# CE 16:0

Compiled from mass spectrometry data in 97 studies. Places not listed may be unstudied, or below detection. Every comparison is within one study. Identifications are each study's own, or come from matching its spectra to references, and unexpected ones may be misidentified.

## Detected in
- blood plasma (Homo sapiens); 23 studies
- liver (Mus musculus); 12 studies
- blood plasma (Mus musculus); 10 studies
- blood serum (Homo sapiens); 5 studies
- feces (Homo sapiens); 5 studies
- sciatic nerve (Mus musculus); 3 studies
- breast cancer cell lines (Homo sapiens); 2 studies
- kidney cancer cell lines (Homo sapiens); 2 studies
- liver cancer cell lines (Homo sapiens); 2 studies
- prostate cancer cell lines (Homo sapiens); 2 studies
- stomach cancer cell lines (Homo sapiens); 2 studies
- thyroid cancer cells (Homo sapiens); 2 studies
- urinary tract cancer cells (Homo sapiens); 2 studies
- heart (Mus musculus); 2 studies
- ear skin (Mus musculus); 2 studies
- feces (Mus musculus); 2 studies
- kidney (Mus musculus); 2 studies
- cecal contents (Mus musculus); 2 studies
- blood plasma (Rattus norvegicus); 2 studies
- feces (microbial community with Homo sapiens); 2 studies
- blood serum (Bos taurus); 1 study
- blood plasma (Canis lupus familiaris); 1 study
- 17CM98 cells (Canis lupus familiaris); 1 study
- Abram cells (Canis lupus familiaris); 1 study
- Angus cells (Canis lupus familiaris); 1 study
- Bliley cells (Canis lupus familiaris); 1 study
- C2 cells (Canis lupus familiaris); 1 study
- CML6M cells (Canis lupus familiaris); 1 study
- CMT12 cells (Canis lupus familiaris); 1 study
- CMT27 cells (Canis lupus familiaris); 1 study
- CTAC cells (Canis lupus familiaris); 1 study
- D17 cells (Canis lupus familiaris); 1 study
- DH82 cells (Canis lupus familiaris); 1 study
- Gracie cells (Canis lupus familiaris); 1 study
- HMPOS cells (Canis lupus familiaris); 1 study
- Kinsey cells (Canis lupus familiaris); 1 study
- OS24 cells (Canis lupus familiaris); 1 study
- OSA8 cells (Canis lupus familiaris); 1 study
- SB cells (Canis lupus familiaris); 1 study
- Tyler1 cells (Canis lupus familiaris); 1 study
- autonomic ganglia cancer cell lines (Homo sapiens); 1 study
- biliary tract cancer cell lines (Homo sapiens); 1 study
- bone cancer cell lines (Homo sapiens); 1 study
- central nervous system cancer cell lines (Homo sapiens); 1 study
- endometrium cancer cell lines (Homo sapiens); 1 study
- haematopoietic and lymphoid cancer cell lines (Homo sapiens); 1 study
- large intestine cancer cell lines (Homo sapiens); 1 study
- lung cancer cell lines (Homo sapiens); 1 study
- esophagus cancer cell lines (Homo sapiens); 1 study
- ovary cancer cell lines (Homo sapiens); 1 study
- pancreas cancer cell lines (Homo sapiens); 1 study
- pleura cancer cell lines (Homo sapiens); 1 study
- salivary gland cancer cell lines (Homo sapiens); 1 study
- skin cancer cell lines (Homo sapiens); 1 study
- soft tissue cancer cell lines (Homo sapiens); 1 study
- upper aerodigestive tract cancer cell lines (Homo sapiens); 1 study
- HEK293 cells (Homo sapiens); 1 study
- Huh7 cells (Homo sapiens); 1 study
- Huh-7 Lok cells (Homo sapiens); 1 study
- pancreatic cyst fluid (Homo sapiens); 1 study
- skeletal muscle (Homo sapiens); 1 study
- muscle (Homo sapiens); 1 study
- AML cell lines (Homo sapiens); 1 study
- B-cell ALL cell lines (Homo sapiens); 1 study
- B-cell lymphoma cell lines (Homo sapiens); 1 study
- CML cell lines (Homo sapiens); 1 study
- Ewing sarcoma cell lines (Homo sapiens); 1 study
- T-cell ALL cell lines (Homo sapiens); 1 study
- T-cell lymphoma cell lines (Homo sapiens); 1 study
- bile duct cancer cell lines (Homo sapiens); 1 study
- chondrosarcoma cell lines (Homo sapiens); 1 study
- colorectal cancer cell lines (Homo sapiens); 1 study
- endometrial cancer cell lines (Homo sapiens); 1 study
- esophageal cancer cell lines (Homo sapiens); 1 study
- giant cell tumor cells (Homo sapiens); 1 study
- glioma cells (Homo sapiens); 1 study
- other leukemia cell lines (Homo sapiens); 1 study
- NSCLC cell lines (Homo sapiens); 1 study
- small cell lung cancer cells (Homo sapiens); 1 study
- Burkitt lymphoma cell lines (Homo sapiens); 1 study
- diffuse large B-cell lymphoma cell lines (Homo sapiens); 1 study
- Hodgkin lymphoma cell lines (Homo sapiens); 1 study
- medulloblastoma cell lines (Homo sapiens); 1 study
- melanoma cell lines (Homo sapiens); 1 study
- mesothelioma cell lines (Homo sapiens); 1 study
- multiple myeloma cells (Homo sapiens); 1 study
- neuroblastoma cell lines (Homo sapiens); 1 study
- osteosarcoma cell lines (Homo sapiens); 1 study
- ovarian cancer cell lines (Homo sapiens); 1 study
- pancreatic cancer cell lines (Homo sapiens); 1 study
- soft tissue sarcoma cells (Homo sapiens); 1 study
- upper aerodigestive cancer cells (Homo sapiens); 1 study
- tongue (Homo sapiens); 1 study
- CD4+ T cells (Homo sapiens); 1 study
- liver (Homo sapiens); 1 study
- bone (Homo sapiens); 1 study
- adipose stem cells (Homo sapiens); 1 study
- HEK293T cells (Homo sapiens); 1 study
- thyroid (Homo sapiens); 1 study
- umbilical cord blood plasma (Homo sapiens); 1 study
- aortic valve (Homo sapiens); 1 study
- MCF-7 cells (Homo sapiens); 1 study
- T-47D cells (Homo sapiens); 1 study
- A549 cells (Homo sapiens); 1 study
- MIA PaCa-2 cells (Homo sapiens); 1 study
- frontal cortex (Homo sapiens); 1 study
- Hep3B cells (Homo sapiens); 1 study
- HT-1080 cells (Homo sapiens); 1 study
- C2C12 cells (Mus musculus); 1 study
- adrenal gland (Mus musculus); 1 study
- brain (Mus musculus); 1 study
- small intestine (Mus musculus); 1 study
- testis (Mus musculus); 1 study
- retina (Mus musculus); 1 study
- dorsal root ganglion (Mus musculus); 1 study
- cecum (Mus musculus); 1 study
- cecum (Mus musculus with Bacteroides thetaiotaomicron); 1 study
- bone marrow-derived macrophages (Mus musculus); 1 study
- olfactory bulb (Mus musculus); 1 study
- liver tumor (Mus musculus); 1 study
- entorhinal cortex (Mus musculus); 1 study
- primary visual cortex (Mus musculus); 1 study
- lung airways (Mus musculus); 1 study
- blood serum (Mus musculus); 1 study
- heart ventricle (Mus musculus); 1 study
- mPDAC1 cells (Mus musculus); 1 study
- pancreatic cancer cells (Mus musculus); 1 study
- cerebral cortex (Mus musculus); 1 study
- CD4+ T cells (Mus musculus); 1 study
- portal vein plasma (Mus musculus); 1 study
- white adipose tissue (Myotis lucifugus); 1 study
- supraspinatus muscle (Rattus norvegicus); 1 study
- colon (Rattus norvegicus); 1 study
- intestinal neoplasm (Rattus norvegicus); 1 study

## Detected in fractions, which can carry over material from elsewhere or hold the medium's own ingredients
- frontal cortex, extracellular vesicles (Homo sapiens); 2 studies
- corpus luteum, lipid droplets (Bos taurus); 1 study
- SH-SY5Y cells, endolysosomes (Homo sapiens); 1 study
- kidney cortex, mitochondria (Rattus norvegicus); 1 study
- cultured cells, culture medium (Veillonella parvula); 1 study

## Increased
- tricuspid aortic valve tissue from female patients with fibro-calcific aortic valve disease; fibrotic vs mildly diseased section: 3.2x (n=6)
- tricuspid aortic valve tissue from female patients with fibro-calcific aortic valve disease; calcific vs mildly diseased section: 4x (n=6)
- tricuspid aortic valve tissue from male patients with fibro-calcific aortic valve disease; calcific vs mildly diseased section: 2.3x (n=8)
- bicuspid aortic valve tissue from female patients with fibro-calcific aortic valve disease; calcific vs mildly diseased section: 6.2x (n=4)
- bicuspid aortic valve tissue from male patients with fibro-calcific aortic valve disease; calcific vs mildly diseased section: 3.6x (n=4)
- blood plasma of male C57BL/6 mice; high-fat diet vs control diet, at 16 weeks: 1.5x (n=10)
- blood plasma of Ldlr-/- mice fed a high-fat diet enriched in trans unsaturated fatty acids; myriocin vs no myriocin, both on trans-unsaturated high-fat diet: 3x (n=10)
- bone marrow-derived macrophages from male C57BL/6J mice; acetylated LDL preload vs untreated: 250x (n=4)
- bone marrow-derived macrophages from male C57BL/6J mice; TLR3 ligand (48 h) vs untreated: 15x (n=4)
- bone marrow-derived macrophages from male C57BL/6J mice; TLR4 ligand (48 h) vs untreated: 17x (n=4)
- bone marrow-derived macrophages from male C57BL/6J mice; TLR7 ligand (48 h) vs untreated: 1.6x (n=4)
- bone marrow-derived macrophages from male C57BL/6J mice; TLR3 ligand (48 h) vs no ligand, both preloaded with acetylated LDL: 1.7x (n=4)
- bone marrow-derived macrophages differentiated in culture from C57BL/6J mice; TLR2 ligand (24 h) vs untreated: 1.7x (n=4)
- bone marrow-derived macrophages differentiated in culture from C57BL/6J mice; TLR3 ligand (24 h) vs untreated: 9.8x (n=4)
- bone marrow-derived macrophages differentiated in culture from C57BL/6J mice; TLR4 ligand (24 h) vs untreated: 5.3x (n=4)
- bone marrow-derived macrophages differentiated in culture from C57BL/6J mice; TLR7 ligand (24 h) vs untreated: 2.6x (n=4); this study has 6 more such comparisons
- bone marrow-derived macrophages from C57BL/6J mice; TLR3 ligand (48 h) vs untreated, wild type: 10x (n=3)
- bone marrow-derived macrophages from C57BL/6J mice; TLR4 ligand (48 h) vs untreated, wild type: 5.8x (n=4)
- bone marrow-derived macrophages from C57BL/6J mice; TLR3 ligand (48 h) vs untreated, TRIF knockout: 2.2x (n=4)
- bone marrow-derived macrophages from C57BL/6J mice; TLR3 ligand (48 h) vs untreated: 28x (n=4)
- bone marrow-derived macrophages from C57BL/6J mice; TLR4 ligand (48 h) vs untreated: 7.9x (n=4)
- bone marrow-derived macrophages from C57BL/6J mice; TLR7 ligand (48 h) vs untreated: 6.3x (n=4)
- bone marrow-derived macrophages from C57BL/6J mice; TLR9 ligand (48 h) vs untreated: 2.1x (n=4)
- bone marrow-derived macrophages from C57BL/6J mice; TLR4 ligand (48 h) vs untreated, in MyD88 knockout: 3.7x (n=4)
- bone marrow-derived macrophages from C57BL/6J mice, wild-type; interferon-gamma vs untreated: 2x (n=4)
- bone marrow-derived macrophages from C57BL/6J mice, wild-type; TLR3 ligand vs untreated: 8.9x (n=4)
- bone marrow-derived macrophages from C57BL/6J mice, wild-type; TLR4 ligand vs untreated: 4.9x (n=4)
- bone marrow-derived macrophages from C57BL/6J mice, wild-type; TLR4 ligand plus interferon-gamma vs untreated: 12x (n=4)
- bone marrow-derived macrophages from C57BL/6J mice, IFNAR knockout; TLR4 ligand plus interferon-gamma vs untreated, in IFNAR knockout cells: 3.7x (n=4)
- human feces; colorectal cancer vs healthy controls: 3.6x (n=30)
- feces of adult C57BL/6 mice; specific-pathogen-free microbiota vs germ-free: 2.4x (n=6)
- liver of chow-fed mice; hepatocyte-specific Fitm2 knockout vs floxed control: 2x (n=5)
- liver of TgL and TgLC transgenic mice injected with tamoxifen; TgLC (tamoxifen-induced LIF) vs TgL control, both fasted: 2x (n=8)
- human MCF-7 breast cancer cells; giredestrant plus palbociclib (7 days) vs DMSO: 1.5x (n=4)
- thioglycollate-elicited peritoneal macrophages of male mice; high cholesterol/high fat diet vs normal diet, both wild type: 5.3x (n=9)
- thioglycollate-elicited peritoneal macrophages of male mice; high cholesterol/high fat diet vs normal diet, both Ldlr knockout: 4.1x (n=9)
- thioglycollate-elicited peritoneal macrophages of male mice; Ldlr knockout vs wild type, both on normal diet: 3.1x (n=9)
- thioglycollate-elicited peritoneal macrophages of male mice; Ldlr knockout vs wild type, both on high cholesterol/high fat diet: 2.4x (n=9)
- human T-47D breast cancer cells; palbociclib (200 nM, 7 days) vs DMSO: 2x (n=4)
- human T-47D breast cancer cells; giredestrant plus palbociclib (7 days) vs DMSO: 2.6x (n=4)

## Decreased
- human A549 lung cancer cells with doxycycline-inducible NRF2 shRNA and rescue construct; doxycycline vs no doxycycline, luciferase construct: 1.6x (n=4)
- blood plasma of male C57BL/6 mice; diet reversal to 10% fat vs continued high-fat diet, both with streptozotocin, at 24 weeks: 1.6x (n=9)
- blood plasma of Ldlr-/- mice fed a high-fat diet enriched in trans unsaturated fatty acids vs blood plasma of Ldlr-/- mice fed a high-fat diet enriched in cis unsaturated fatty acids; trans vs cis unsaturated high-fat diet: 2.5x (n=10)
- blood plasma of 26-week-old female mice; alkylglycerol diet vs standard chow, in non-transgenic mice: 1.6x (n=11)
- blood plasma of adult male FVB/NJ mice; streptozotocin-induced diabetes (16 weeks) vs non-diabetic vehicle: 1.6x (n=6)
- bone marrow-derived macrophages from C57BL/6J mice, IFNAR knockout; TLR4 ligand vs untreated, in IFNAR knockout cells: 1.9x (n=4)
- colon of rats; fish oil vs no fish oil, both with AOM: 4.8x (n=3)
- stool of healthy adult volunteers; vegan diet vs omnivore diet: 4.5x (n=8)
- human Hep3B cells expressing wild-type PNPLA3; oleic acid (24 h) vs basal medium, in wild-type PNPLA3 cells: 1.9x (n=12)
- human Hep3B cells expressing PNPLA3(I148M); oleic acid (24 h) vs basal medium, in PNPLA3(I148M) cells: 1.9x (n=12)
- liver of male humanized PPARa mice; PFOA vs vehicle: 1.6x (n=5)
- KrasG12D; Trp53-null mouse pancreatic ductal adenocarcinoma cells (mPDAC1) cultured in RPMI-1640; lipid-depleted vs lipid-replete serum, in RPMI: 58x (n=3)
- human T-47D breast cancer cells; giredestrant (1 nM, 7 days) vs DMSO: 2x (n=4)